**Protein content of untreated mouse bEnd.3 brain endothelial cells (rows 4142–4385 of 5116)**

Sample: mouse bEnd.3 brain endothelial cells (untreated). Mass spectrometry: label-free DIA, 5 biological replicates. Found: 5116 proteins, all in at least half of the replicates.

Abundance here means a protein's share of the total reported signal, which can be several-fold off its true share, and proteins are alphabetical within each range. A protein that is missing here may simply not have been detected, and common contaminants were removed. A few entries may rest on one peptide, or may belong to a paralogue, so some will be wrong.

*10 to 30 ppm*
gene	description
Abcb10	ATP-binding cassette sub-family B member 10, mitochondrial
Abcc4	ATP-binding cassette sub-family C member 4
Adam9	Disintegrin and metalloproteinase domain-containing protein 9
Adamts5	A disintegrin and metalloproteinase with thrombospondin motifs 5
Adgra2	Adhesion G protein-coupled receptor A2
Adgrg1	Adhesion G-protein coupled receptor G1
Alg3	Dol-P-Man:Man(5)GlcNAc(2)-PP-Dol alpha-1,3-mannosyltransferase
Ankib1	Ankyrin repeat and IBR domain-containing protein 1
Ap3m2	AP-3 complex subunit mu-2
Aph1a	Gamma-secretase subunit APH-1A
Appl2	DCC-interacting protein 13-beta
Aqr	RNA helicase aquarius
Arhgap5	Rho GTPase-activating protein 5
Arl2bp	ADP-ribosylation factor-like protein 2-binding protein
Armcx2	Armadillo repeat-containing X-linked protein 2
Atp2c1	Calcium-transporting ATPase type 2C member 1
B4galt1	Beta-1,4-galactosyltransferase 1
Bcap29	B-cell receptor-associated protein 29
Bckdk	Branched-chain alpha-ketoacid dehydrogenase kinase
Becn1	Beclin-1
Bid	BH3-interacting domain death agonist
Bloc1s6	Biogenesis of lysosome-related organelles complex 1 subunit 6
Brap	BRCA1-associated protein
Bud23	18S rRNA (guanine-N(7))-methyltransferase
C2cd2	C2 domain-containing protein 2
Camk4	Calcium/calmodulin-dependent protein kinase type IV
Castor1	Cytosolic arginine sensor for mTORC1 subunit 1
Cc2d1a	Coiled-coil and C2 domain-containing protein 1A
Ccdc12	Coiled-coil domain-containing protein 12
Cdkn1b	Cyclin-dependent kinase inhibitor 1B
Chaf1b	Chromatin assembly factor 1 subunit B
Chchd5	Coiled-coil-helix-coiled-coil-helix domain-containing protein 5
Chd1	Chromodomain-helicase-DNA-binding protein 1
Chek2	Serine/threonine-protein kinase Chk2
Chid1	Chitinase domain-containing protein 1
Chst7	Carbohydrate sulfotransferase 7
Cln5	Bis(monoacylglycero)phosphate synthase CLN5
Cmtm6	CKLF-like MARVEL transmembrane domain-containing protein 6
Cnrip1	CB1 cannabinoid receptor-interacting protein 1
Cog3	Conserved oligomeric Golgi complex subunit 3
Coil	Coilin
Commd7	COMM domain-containing protein 7
Cops7b	COP9 signalosome complex subunit 7b
Coq8b	Atypical kinase COQ8B, mitochondrial
Cpne8	Copine-8
Crat	Carnitine O-acetyltransferase
Crim1	Cysteine-rich motor neuron 1 protein
Custos	Protein CUSTOS
D17h6s53e	Uncharacterized protein C6orf47 homolog
Dcp1a	mRNA-decapping enzyme 1A
Dda1	DET1- and DDB1-associated protein 1
Ddx50	ATP-dependent RNA helicase DDX50
Dhx58	ATP-dependent RNA helicase DHX58
Dis3l	DIS3-like exonuclease 1
Disp2	Protein dispatched homolog 2
Dmap1	DNA methyltransferase 1-associated protein 1
Dnaaf10	Dynein axonemal assembly factor 10
Dpm3	Dolichol-phosphate mannosyltransferase subunit 3
Dpp9	Dipeptidyl peptidase 9
Dusp6	Dual specificity protein phosphatase 6
Edem3	ER degradation-enhancing alpha-mannosidase-like protein 3
Eef1akmt2	EEF1A lysine methyltransferase 2
Eef2k	Eukaryotic elongation factor 2 kinase
Eif1ad	Probable RNA-binding protein EIF1AD
Eif4e2	Eukaryotic translation initiation factor 4E type 2
Elk3	ETS domain-containing protein Elk-3
Emg1	Ribosomal RNA small subunit methyltransferase NEP1
Enpp5	Ectonucleotide pyrophosphatase/phosphodiesterase family member 5
Eral1	GTPase Era, mitochondrial
F8a1	40-kDa huntingtin-associated protein
Fbxl8	F-box/LRR-repeat protein 8
Fbxw8	F-box/WD repeat-containing protein 8
Fdx1	Adrenodoxin, mitochondrial
Fdx2	Ferredoxin-2, mitochondrial
Fntb	Protein farnesyltransferase subunit beta
Fyn	Tyrosine-protein kinase Fyn
Fyttd1	UAP56-interacting factor
Gabarap	Gamma-aminobutyric acid receptor-associated protein
Gask1b	Golgi-associated kinase 1B
Gcc2	GRIP and coiled-coil domain-containing protein 2
Gch1	GTP cyclohydrolase 1
Gfm2	Ribosome-releasing factor 2, mitochondrial
Ggct	Gamma-glutamylcyclotransferase
Gmfg	Glia maturation factor gamma
Gpalpp1	GPALPP motifs-containing protein 1
Gpcpd1	Glycerophosphocholine phosphodiesterase GPCPD1
Gphn	Gephyrin
Gtse1	G2 and S phase-expressed protein 1
Gxylt1	Glucoside xylosyltransferase 1
Hdac8	Histone deacetylase 8
Hint3	Adenosine 5'-monophosphoramidase HINT3
Hmgn1	Non-histone chromosomal protein HMG-14
Hykk	Hydroxylysine kinase
Ift25	Intraflagellar transport protein 25 homolog
Inpp5b	Type II inositol 1,4,5-trisphosphate 5-phosphatase
Inpp5e	Phosphatidylinositol polyphosphate 5-phosphatase type IV
IntS13	Integrator complex subunit 13
Ints4	Integrator complex subunit 4
Ints6	Integrator complex subunit 6
Irak4	Interleukin-1 receptor-associated kinase 4
Irf2bpl	Probable E3 ubiquitin-protein ligase IRF2BPL
Itpk1	Inositol-tetrakisphosphate 1-kinase
Jak1	Tyrosine-protein kinase JAK1
Jam3	Junctional adhesion molecule C
Jmjd6	Bifunctional arginine demethylase and lysyl-hydroxylase JMJD6
Jund	Transcription factor JunD
Kdelr2	ER lumen protein-retaining receptor 2
Kiaa2013	Uncharacterized protein KIAA2013
Kif4	Chromosome-associated kinesin KIF4
Kifap3	Kinesin-associated protein 3
Klhdc4	Kelch domain-containing protein 4
Kri1	Protein KRI1 homolog
Ksr1	Kinase suppressor of Ras 1
Ldah	Lipid droplet-associated hydrolase
Llgl1	Lethal(2) giant larvae protein homolog 1
LRWD1	Leucine-rich repeat and WD repeat-containing protein 1
Lss	Lanosterol synthase
Man1a2	Mannosyl-oligosaccharide 1,2-alpha-mannosidase IB
Mansc1	MANSC domain-containing protein 1
Map4k3	Mitogen-activated protein kinase kinase kinase kinase 3
Mapda	N6-Methyl-AMP deaminase
Mapk7	Mitogen-activated protein kinase 7
Mboat7	Membrane-bound acylglycerophosphatidylinositol O-acyltransferase MBOAT7
Mcfd2	Multiple coagulation factor deficiency protein 2 homolog
Med23	Mediator of RNA polymerase II transcription subunit 23
Mef2a/Mef2c	Myocyte-specific enhancer factor 2A
Mettl1	tRNA (guanine-N(7)-)-methyltransferase
Mettl13	eEF1A lysine and N-terminal methyltransferase
Mfsd1	Lysosomal dipeptide transporter MFSD1
Mgat5	Alpha-1,6-mannosylglycoprotein 6-beta-N-acetylglucosaminyltransferase A
Mocs1	Molybdenum cofactor biosynthesis protein 1
Mrpl27	Large ribosomal subunit protein bL27m
Mrpl30	Large ribosomal subunit protein uL30m
Mrpl32	Large ribosomal subunit protein bL32m
Mtpap	Poly(A) RNA polymerase, mitochondrial
Nadk	NAD kinase
Nagpa	N-acetylglucosamine-1-phosphodiester alpha-N-acetylglucosaminidase
Ncapg2	Condensin-2 complex subunit G2
Nck2	Cytoplasmic protein NCK2
Ndufa5	NADH dehydrogenase [ubiquinone] 1 alpha subcomplex subunit 5
Ndufaf1	Complex I intermediate-associated protein 30, mitochondrial
Ndufaf3	NADH dehydrogenase [ubiquinone] 1 alpha subcomplex assembly factor 3
Nek6	Serine/threonine-protein kinase Nek6
Nipa1	Magnesium transporter NIPA1
Nt5dc1	5'-nucleotidase domain-containing protein 1
Oasl2	2'-5'-oligoadenylate synthase-like protein 2
Ocrl	Inositol polyphosphate 5-phosphatase OCRL
Orc1	Origin recognition complex subunit 1
P2rx7	P2X purinoceptor 7
Pacsin3	Protein kinase C and casein kinase II substrate protein 3
Pals1	Protein PALS1
Pbrm1	Protein polybromo-1
Pcid2	PCI domain-containing protein 2
Pcm1	Pericentriolar material 1 protein
Pcmtd1	Protein-L-isoaspartate O-methyltransferase domain-containing protein 1
Pdk3	[Pyruvate dehydrogenase (acetyl-transferring)] kinase isozyme 3, mitochondrial
Pex3	Peroxisomal biogenesis factor 3
Phc2	Polyhomeotic-like protein 2
Phf6	PHD finger protein 6
Pigq	Phosphatidylinositol N-acetylglucosaminyltransferase subunit Q
Pigx	GPI alpha-1,4-mannosyltransferase I, stabilizing subunit
Plpp1	Phospholipid phosphatase 1
Polr2h	DNA-directed RNA polymerases I, II, and III subunit RPABC3
Polr2m	DNA-directed RNA polymerase II subunit GRINL1A
Ppif	Peptidyl-prolyl cis-trans isomerase F, mitochondrial
Ppip5k2	Inositol hexakisphosphate and diphosphoinositol-pentakisphosphate kinase 2
Ptrh1	Probable peptidyl-tRNA hydrolase
Pus10	tRNA pseudouridine synthase Pus10
Q3TQI7	Splicing factor C9orf78 homolog
Rab27b	Ras-related protein Rab-27B
Raf1	RAF proto-oncogene serine/threonine-protein kinase
Riox1	Ribosomal oxygenase 1
Rmnd1	Required for meiotic nuclear division protein 1 homolog
Rnaseh2a	Ribonuclease H2 subunit A
Rnf2	E3 ubiquitin-protein ligase RING2
Rps6ka5	Ribosomal protein S6 kinase alpha-5
Rps6kb1	Ribosomal protein S6 kinase beta-1
Rrp12	RRP12-like protein
Rrp1b	Ribosomal RNA processing protein 1 homolog B
Rrp9	U3 small nucleolar RNA-interacting protein 2
Rtn4ip1	NAD(P)H oxidoreductase RTN4IP1, mitochondrial
Samd4a	Protein Smaug homolog 1
Sash1	SAM and SH3 domain-containing protein 1
Sdf4	45 kDa calcium-binding protein
Sec11c	Signal peptidase complex catalytic subunit SEC11C
Secisbp2l	Selenocysteine insertion sequence-binding protein 2-like
Selenbp1/Selenbp2	Methanethiol oxidase
Sema3g	Semaphorin-3G
Serpinf1	Pigment epithelium-derived factor
Siae	Sialate O-acetylesterase
Sirpa	Tyrosine-protein phosphatase non-receptor type substrate 1
Slc25a17	Peroxisomal membrane protein PMP34
Slc38a10	Solute carrier family 38 member 10
Slc7a6os	Probable RNA polymerase II nuclear localization protein SLC7A6OS
Slc8a1	Sodium/calcium exchanger 1
Slit3	Slit homolog 3 protein
Slmap	Sarcolemmal membrane-associated protein
Smarca2	SWI/SNF-related matrix-associated actin-dependent regulator of chromatin subfamily A member 2
Smn1	Survival motor neuron protein
Sra1	Steroid receptor RNA activator 1
Ssbp1	Single-stranded DNA-binding protein, mitochondrial
Ssna1	Microtubule nucleation factor SSNA1
Stag1	Cohesin subunit SA-1
Stag2	Cohesin subunit SA-2
Steep1	STING ER exit protein
Stx18	Syntaxin-18
Swi5	DNA repair protein SWI5 homolog
Tapt1	Transmembrane anterior posterior transformation protein 1
Tbc1d23	TBC1 domain family member 23
Tbcel	Tubulin-specific chaperone cofactor E-like protein
Tdp1	Tyrosyl-DNA phosphodiesterase 1
Terf2	Telomeric repeat-binding factor 2
Tfcp2	Alpha-globin transcription factor CP2
Thoc7	THO complex subunit 7 homolog
Timm29	Mitochondrial import inner membrane translocase subunit Tim29
Tjap1	Tight junction-associated protein 1
Tlk1	Serine/threonine-protein kinase tousled-like 1
Tmem120b	Transmembrane protein 120B
Top3b	DNA topoisomerase 3-beta-1
Tor1a	Torsin-1A
Tox4	TOX high mobility group box family member 4
Tpk1	Thiamine pyrophosphokinase 1
Trappc2l	Trafficking protein particle complex subunit 2-like protein
Trmt1l	tRNA (guanine(27)-N(2))-dimethyltransferase
Trp53i11	Tumor protein p53-inducible protein 11
Tsr2	Pre-rRNA-processing protein TSR2 homolog
Ttc4	Tetratricopeptide repeat protein 4
Ttc9c	Tetratricopeptide repeat protein 9C
Ttpal	Alpha-tocopherol transfer protein-like
Tubgcp4	Gamma-tubulin complex component 4
Tulp4	Tubby-related protein 4
Txnrd2	Thioredoxin reductase 2, mitochondrial
Ube2f	NEDD8-conjugating enzyme UBE2F
Usp16	Ubiquitin carboxyl-terminal hydrolase 16
Utp20	Small subunit processome component 20 homolog
Uvrag	UV radiation resistance-associated protein
Vps37b	Vacuolar protein sorting-associated protein 37B
Washc3	WASH complex subunit 3
Xab2	Pre-mRNA-splicing factor SYF1
Ythdc1	YTH domain-containing protein 1
Zc3h11a	Zinc finger CCCH domain-containing protein 11A
Zc3h18	Zinc finger CCCH domain-containing protein 18
Zdhhc20	Palmitoyltransferase ZDHHC20
Zfyve1	Zinc finger FYVE domain-containing protein 1